Cavia porcellus CALB1 (Uncharacterized protein)

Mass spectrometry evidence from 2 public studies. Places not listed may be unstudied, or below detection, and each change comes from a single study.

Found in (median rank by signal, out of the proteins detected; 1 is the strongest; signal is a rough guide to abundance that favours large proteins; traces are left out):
retina: rank 370 of 6600 (1 study)
cochlea: rank 680 of 1300 (1 study)
choroid: rank 3500 of 6700 (1 study)